Proteome of Arabidopsis thaliana leaf trichomes enriched by release and filtration [1-235 of 940]

Trichomes were detached from six-week-old Col-0 Arabidopsis rosettes by stirring the shoots with glass beads for about an hour and a half in a buffer containing EGTA, which weakens the attachment of trichomes to the leaf. They were then collected by sieving through mesh and a 100 µm cell strainer. This material has not gone through the density gradient step that removes remaining leaf debris, and the long soaking may let soluble contents leak from the cells.

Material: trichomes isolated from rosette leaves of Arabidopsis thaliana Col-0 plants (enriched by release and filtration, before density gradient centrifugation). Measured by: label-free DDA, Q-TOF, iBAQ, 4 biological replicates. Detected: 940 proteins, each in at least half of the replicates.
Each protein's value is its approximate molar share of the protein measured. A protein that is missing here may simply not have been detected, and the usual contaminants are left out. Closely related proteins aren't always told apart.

1. NDR1/HIN1-like protein 3 (NHL3): 3.2%
2. PLAT domain-containing protein 2 (PLAT2): 2.5%
3. Plasma membrane-associated cation-binding protein 1 (PCAP1): 2%
4. Histone H4 (At1g07660): 1.9%
5. Ubiquitin-NEDD8-like protein RUB2 (RUB2/RUB1/RPL40B/…): 1.7%
6. ATP synthase subunit alpha, mitochondrial (ATPA): 1.6%
7. ATP synthase subunit beta-1, mitochondrial (At5g08670/At5g08690/At5g08680): 1.5%
8. PLAT domain-containing protein 1 (PLAT1): 1.4%
9. ATP synthase subunit d, mitochondrial (At3g52300): 1.3%
10. V-type proton ATPase subunit E1 (VHA-E1): 1.3%
11. V-type proton ATPase catalytic subunit A (VHA-A): 1.3%
12. F18L15.150: 1.2%
13. Blue copper protein (BCB): 1%
14. V-type proton ATPase subunit G1 (VHA-G1): 0.89%
15. Cysteine proteinase inhibitor 4 (CYS4): 0.82%
16. Heat shock factor-binding protein (HSBP): 0.81%
17. Cyclase-like protein 1 (CYCLASE1/CYCLASE3): 0.8%
18. Glutathione S-transferase F2 (GSTF2): 0.75%
19. Probable histone H2A.4 (At5g02560): 0.75%
20. Cytochrome b-c1 complex subunit 7-1, mitochondrial (QCR7-1): 0.73%
21. Small ribosomal subunit protein uS19x (RPS15D/RPS15A): 0.69%
22. Hydroxyproline-rich glycoprotein family protein (At3g03776): 0.67%
23. Stress-induced protein KIN2 (KIN2): 0.65%
24. Early nodulin-like protein 2 (ENODL2): 0.64%
25. Photosystem II 22 kDa protein, chloroplastic (PSBS): 0.6%
26. Translationally-controlled tumor protein 1 (TCTP1): 0.59%
27. Histone H2B.3 (At2g28720/At3g46030/At5g22880/…): 0.59%
28. Formate dehydrogenase, chloroplastic/mitochondrial (FDH1): 0.58%
29. Ribulose bisphosphate carboxylase large chain (rbcL): 0.57%
30. Fasciclin-like arabinogalactan protein 7 (FLA7): 0.56%
31. Copper transporter 5 (COPT5): 0.54%
32. HAD superfamily, subfamily IIIB acid phosphatase (MRH10.13): 0.53%
33. Oxygen-evolving enhancer protein 3-1, chloroplastic (PSBQ1): 0.53%
34. Histone H3.3 (HTR4/At1g75600): 0.52%
35. Patellin-1 (PATL1): 0.51%
36. Elongation factor 1-alpha 2 (A2/A4/A3/…): 0.5%
37. GDSL esterase/lipase At1g29660 (At1g29660): 0.5%
38. Annexin D1 (ANN1): 0.47%
39. Small ribosomal subunit protein eS8z (RPS8A): 0.47%
40. Nucleoside diphosphate kinase III, chloroplastic/mitochondrial (NDPK3): 0.44%
41. Endoplasmic reticulum transmembrane protein (At5g42570): 0.44%
42. Protein STRICTOSIDINE SYNTHASE-LIKE 12 (SSL12): 0.44%
43. glucose-6-phosphate 1-epimerase (At4g25900): 0.43%
44. Large ribosomal subunit protein uL23y (RPL23AB/RPL23AA): 0.41%
45. Probable pectinesterase/pectinesterase inhibitor 35 (PME35): 0.41%
46. At1g17620/F11A6_23 (At1g17620): 0.41%
47. 14-3-3-like protein GF14 epsilon (GRF10): 0.41%
48. Large ribosomal subunit protein eL6y (RPL6B/RPL6C): 0.4%
49. V-type proton ATPase subunit C (VHA-C): 0.4%
50. Oxygen-evolving enhancer protein 3-2, chloroplastic (PSBQ2): 0.38%
51. Alcohol dehydrogenase-like 4 (At1g64710): 0.38%
52. ATP synthase protein MI25 (ATP4): 0.38%
53. Peroxidase 34 (PER34): 0.37%
54. Probable NADH dehydrogenase [ubiquinone] 1 alpha subcomplex subunit 5, mitochondrial (At5g52840): 0.37%
55. Large ribosomal subunit protein uL5z (RPL11A/RPL11B): 0.37%
56. ADP,ATP carrier protein 1, mitochondrial (AAC1): 0.37%
57. Temperature-induced lipocalin-1 (TIL): 0.36%
58. Sodium/calcium exchanger NCL (NCL): 0.35%
59. Probable ATP synthase 24 kDa subunit, mitochondrial (At2g21870): 0.34%
60. ADP-ribosylation factor 2-A (ARF2-A/ARF1/ARF2-B): 0.34%
61. At2g44060 (LEA26): 0.34%
62. Small ribosomal subunit protein uS13z/uS13y/uS13x (RPS18A): 0.34%
63. Voltage-dependent L-type calcium channel subunit (LDIP): 0.33%
64. Nodulin-related protein 2 (At1g13930): 0.31%
65. Phospholipase D alpha 1 (PLDALPHA1): 0.31%
66. Non-specific lipid-transfer protein 6 (LTP6): 0.31%
67. Succinate--CoA ligase [ADP-forming] subunit beta, mitochondrial (At2g20420): 0.31%
68. Ras-related protein RABC1 (RABC1): 0.31%
69. Pectinesterase/pectinesterase inhibitor 3 (PME3): 0.31%
70. Mitochondrial phosphate carrier protein 3, mitochondrial (MPT3): 0.31%
71. Glycine-rich RNA-binding protein 7 (RBG7): 0.31%
72. GTP-binding nuclear protein Ran-1 (RAN1/RAN3/RAN2): 0.31%
73. Small ribosomal subunit protein eS4z (RPS4A/RPS4D/RPS4B): 0.3%
74. Non-specific lipid-transfer protein 1 (LTP1): 0.28%
75. Small ribosomal subunit protein eS27y (RPS27B/RPS27A): 0.27%
76. Uncharacterized GPI-anchored protein At3g06035 (At3g06035): 0.27%
77. Endoplasmin homolog (HSP90-7): 0.27%
78. Photosystem I reaction center subunit III, chloroplastic (PSAF): 0.26%
79. Glycine-rich RNA-binding protein 8 (RBG8): 0.26%
80. NADH dehydrogenase [ubiquinone] 1 beta subcomplex subunit 9 (CIB22): 0.26%
81. Myrosinase 1 (TGG1): 0.26%
82. Photosystem II CP47 reaction center protein (psbB): 0.26%
83. Glutamate decarboxylase 2 (GAD2): 0.25%
84. Cytochrome b559 subunit alpha (psbE): 0.25%
85. GDSL esterase/lipase At4g28780 (At4g28780): 0.24%
86. Small ribosomal subunit protein eS6y (RPS6B): 0.24%
87. Small ribosomal subunit protein uS11y (RPS14B): 0.24%
88. Probable steroid-binding protein 3 (MP3): 0.23%
89. ATP synthase subunit gamma, mitochondrial (ATPC): 0.23%
90. V-type proton ATPase subunit H (VHA-H): 0.23%
91. Proteasome subunit alpha type-3 (PAG1): 0.23%
92. Small ribosomal subunit protein uS4z (RPS9B): 0.23%
93. Small ribosomal subunit protein uS2z (RPSaA): 0.23%
94. Protein ASPARTIC PROTEASE IN GUARD CELL 1 (ASPG1): 0.23%
95. Mitochondrial import inner membrane translocase subunit TIM9 (TIM9): 0.23%
96. Chlorophyll a-b binding protein, chloroplastic (LHCB6): 0.22%
97. 14-3-3-like protein GF14 phi (GRF4): 0.22%
98. Leucine-rich repeat (LRR) family protein (At3g20820): 0.22%
99. V-type proton ATPase subunit D (VHA-D): 0.22%
100. Large ribosomal subunit protein eL28z (RPL28A): 0.22%
101. Prohibitin-3, mitochondrial (PHB3/PHB4): 0.22%
102. Glutathione S-transferase F8, chloroplastic (GSTF8): 0.22%
103. Adenylate kinase 4 (ADK1): 0.22%
104. Chlorophyll a-b binding protein 4, chloroplastic (LHCA4): 0.21%
105. Protein disulfide-isomerase like 2-1 (PDIL2-1): 0.21%
106. Ras-related protein RABB1c (RABB1C): 0.2%
107. Large ribosomal subunit protein eL13z (RPL13B): 0.2%
108. Photosystem II CP43 reaction center protein (psbC): 0.2%
109. 10 kDa chaperonin, mitochondrial (CPN10): 0.2%
110. Xyloglucan endotransglucosylase/hydrolase protein 24 (XTH24): 0.2%
111. Large ribosomal subunit protein uL10y (RPP0B): 0.2%
112. Lectin-like protein LEC (LEC): 0.2%
113. Thioredoxin H3 (TRX3): 0.2%
114. Ribulose bisphosphate carboxylase/oxygenase activase, chloroplastic (RCA): 0.2%
115. Large ribosomal subunit protein eL32y (RPL32B/RPL32A): 0.2%
116. Oxygen-evolving enhancer protein 2-1, chloroplastic (PSBP1): 0.19%
117. Glutathione S-transferase F10 (GSTF10): 0.19%
118. Fructose-bisphosphate aldolase 8, cytosolic (FBA8): 0.19%
119. Fasciclin-like arabinogalactan protein 2 (FLA2): 0.19%
120. Clathrin light chain 1 (At2g20760/At3g51890): 0.19%
121. S-adenosylmethionine synthase 4 (METK4): 0.19%
122. Large ribosomal subunit protein eL18x (RPL18C/RPL18B): 0.19%
123. Aldehyde dehydrogenase family 2 member B4, mitochondrial (ALDH2B4): 0.19%
124. Glutamate dehydrogenase 2 (GDH2): 0.19%
125. Glutathione S-transferase F9 (GSTF9): 0.19%
126. Calnexin homolog 1 (CNX1): 0.18%
127. Probable pectinesterase/pectinesterase inhibitor 32 (PME32/PME44): 0.18%
128. NADH dehydrogenase [ubiquinone] 1 alpha subcomplex subunit 13-B (At2g33220/MEE4): 0.18%
129. Glutathione S-transferase U13 (GSTU13): 0.18%
130. Profilin-2 (PRF2): 0.17%
131. 14-3-3-like protein GF14 nu (GRF7): 0.17%
132. Syntaxin-122 (SYP122): 0.17%
133. Pyrophosphate-energized vacuolar membrane proton pump 1 (AVP1): 0.17%
134. AT4G23670 protein (At4g23670): 0.17%
135. V-type proton ATPase subunit a3 (VHA-a3): 0.16%
136. Large ribosomal subunit protein uL3z (ARP1): 0.16%
137. At1g16880 (F6I1.15): 0.16%
138. UDP-arabinopyranose mutase 2 (RGP2): 0.16%
139. Aquaporin PIP2-1 (PIP2-1): 0.16%
140. Annexin D2 (ANN2): 0.16%
141. V-type proton ATPase subunit F (VHA-F): 0.16%
142. Alanine aminotransferase 1, mitochondrial (ALAAT1): 0.16%
143. Small ribosomal subunit protein eS10z (RPS10A/RPS10C): 0.16%
144. Chlorophyll a-b binding protein CP29.1, chloroplastic (LHCB4.1): 0.16%
145. Tetraspanin-20 (TOM2AH1): 0.16%
146. Photosystem I P700 chlorophyll a apoprotein A2 (psaB): 0.16%
147. Glyceraldehyde-3-phosphate dehydrogenase GAPC2, cytosolic (GAPC2): 0.16%
148. Bifunctional enolase 2/transcriptional activator (ENO2): 0.16%
149. Large ribosomal subunit protein uL6z/uL6y (RPL9B): 0.16%
150. Dehydrin COR47 (COR47): 0.16%
151. ATP synthase subunit beta, chloroplastic (atpB): 0.16%
152. 5-methyltetrahydropteroyltriglutamate--homocysteine methyltransferase 1 (MS1): 0.15%
153. At1g12570 (At1g12570): 0.15%
154. Phosphoenolpyruvate carboxykinase (ATP) 1 (PCK1): 0.15%
155. Cytochrome c1 1, heme protein, mitochondrial (CYC1-1): 0.15%
156. 26S proteasome non-ATPase regulatory subunit 14 homolog (RPN11): 0.15%
157. Small ribosomal subunit protein eS10y (RPS10B): 0.15%
158. Small ribosomal subunit protein eS19z (RPS19A): 0.15%
159. Glutathione S-transferase U19 (GSTU19): 0.15%
160. NADH dehydrogenase [ubiquinone] iron-sulfur protein 2 (NAD7): 0.14%
161. Vesicle-associated membrane protein 711 (VAMP711): 0.14%
162. Superoxide dismutase [Mn] 1, mitochondrial (MSD1): 0.14%
163. Alpha/beta-Hydrolases superfamily protein (MAGL6): 0.14%
164. Methylenetetrahydrofolate reductase (NADH) 1 (MTHFR1): 0.14%
165. Small ribosomal subunit protein eS26x (RPS26C/RPS26A/RPS26B): 0.14%
166. Peroxidase 70 (PER70): 0.14%
167. Cysteine proteinase RD21A (RD21A): 0.14%
168. Gamma carbonic anhydrase 2, mitochondrial (GAMMACA2): 0.14%
169. Fasciclin-like arabinogalactan protein 13 (FLA13): 0.14%
170. Elongation factor 2 (LOS1): 0.14%
171. Remorin (DBP): 0.14%
172. Phragmoplastin DRP1A (DRP1A): 0.14%
173. Alpha-xylosidase 1 (XYL1): 0.14%
174. Triosephosphate isomerase, cytosolic (CTIMC): 0.14%
175. Leucine-rich repeat extensin-like protein 3 (LRX3): 0.14%
176. 14-3-3-like protein GF14 upsilon (GRF5): 0.14%
177. ATPase 1, plasma membrane-type (AHA1): 0.13%
178. Alanine-tRNA ligase (At2g45060): 0.13%
179. Lactoylglutathione lyase GLX1 (GLX1): 0.13%
180. Putative RRM-containing protein (BPL1): 0.13%
181. Probable ribose-5-phosphate isomerase 3, chloroplastic (RPI3): 0.13%
182. Succinate dehydrogenase subunit 6, mitochondrial (SDH6): 0.13%
183. Jacalin-related lectin 35 (JAL35): 0.13%
184. NADH dehydrogenase [ubiquinone] iron-sulfur protein 3 (NAD9): 0.13%
185. Leucine-rich repeat protein 1 (LRR1): 0.13%
186. Protein EARLY-RESPONSIVE TO DEHYDRATION 7, chloroplastic (ERD7): 0.13%
187. T31J12.3 protein (At1g09310): 0.13%
188. Succinate dehydrogenase [ubiquinone] flavoprotein subunit 1, mitochondrial (SDH1-1): 0.13%
189. Mitochondrial dicarboxylate/tricarboxylate transporter DTC (DTC): 0.13%
190. Probable polygalacturonase At1g80170 (At1g80170): 0.13%
191. Serine hydroxymethyltransferase 4 (SHM4): 0.13%
192. Peptidyl-prolyl cis-trans isomerase Pin1 (PIN1): 0.12%
193. Elongation factor Tu, chloroplastic (TUFA): 0.12%
194. GDSL esterase/lipase At4g30140 (At4g30140): 0.12%
195. Pyruvate dehydrogenase E1 component subunit beta-1, mitochondrial (PDH2): 0.12%
196. At1g64330 (At1g64330): 0.12%
197. Protein disulfide isomerase-like 1-1 (PDIL1-1): 0.12%
198. Cytochrome b-c1 complex subunit Rieske-1, mitochondrial (UCR1-1/UCR1-2): 0.12%
199. At3g52500 (F22O6_120): 0.12%
200. NADH dehydrogenase [ubiquinone] flavoprotein 2, mitochondrial (At4g02580): 0.12%
201. Chaperonin 60 subunit alpha 1, chloroplastic (CPN60A1): 0.12%
202. Peroxiredoxin-2F, mitochondrial (PRXIIF): 0.12%
203. Protein STRICTOSIDINE SYNTHASE-LIKE 9 (SSL9): 0.12%
204. Large ribosomal subunit protein uL30x (RPL7C/RPL7D): 0.12%
205. Ras-related protein RABH1b (RABH1B): 0.12%
206. Fructose-bisphosphate aldolase 3, chloroplastic (FBA3): 0.12%
207. Nucleosome assembly protein 1;2 (NAP1;2): 0.11%
208. Small ribosomal subunit protein uS10z/uS10x (RPS20A): 0.11%
209. Photosystem I reaction center subunit XI, chloroplastic (PSAL): 0.11%
210. Syntaxin-121 (SYP121): 0.11%
211. Leucine-rich repeat (LRR) family protein (At1g33600): 0.11%
212. AT0ZI1 protein (ATOZI1): 0.11%
213. UTP--glucose-1-phosphate uridylyltransferase 2 (UGP2): 0.11%
214. Calreticulin-1 (CRT1): 0.11%
215. Protein disulfide-isomerase 5-2 (PDIL5-2): 0.11%
216. GDSL esterase/lipase At1g29670 (At1g29670): 0.11%
217. Dehydrin ERD14 (ERD14): 0.11%
218. Cell wall / vacuolar inhibitor of fructosidase 1 (C/VIF1): 0.11%
219. Alpha carbonic anhydrase 2 (ACA2): 0.11%
220. Cytochrome P450 71B7 (CYP71B7): 0.11%
221. rRNA 2'-O-methyltransferase fibrillarin 1 (FIB1/FIB2): 0.11%
222. Succinate dehydrogenase subunit 5, mitochondrial (SDH5): 0.11%
223. Receptor-like protein 51 (RLP51): 0.11%
224. Citrate synthase 4, mitochondrial (CSY4): 0.11%
225. Kunitz trypsin inhibitor 5 (KTI5): 0.11%
226. Chlorophyll a-b binding protein CP29.2, chloroplastic (LHCB4.2): 0.11%
227. Large ribosomal subunit protein uL4y (RPL4D): 0.11%
228. Ras-related protein RABD2c (RABD2C/RABD2B): 0.11%
229. Large ribosomal subunit protein eL15y (RPL15B/RPL15A): 0.11%
230. Proteasome subunit beta type-6 (PBA1): 0.11%
231. 3-ketoacyl-CoA thiolase 2, peroxisomal (PED1): 0.11%
232. Lectin-like protein (LLP): 0.11%
233. Chlorophyll a-b binding protein 6, chloroplastic (LHCA1): 0.11%
234. Protein disulfide isomerase-like 1-4 (PDIL1-4): 0.1%
235. AT2G24420 protein (At2g24420): 0.1%

Membrane and vacuole-associated proteins rank highly, including NDR1/HIN1-like protein 3, PCAP1 and several V-type proton ATPase subunits, together with histones and mitochondrial ATP synthase subunits. Cell wall-related proteins such as pectinesterase 35 and fasciclin-like arabinogalactan protein 7 also appear near the top. Chloroplast proteins such as Rubisco large subunit, PsbS and the oxygen-evolving enhancer proteins are still detected, which probably reflects leaf fragments carried over at this stage.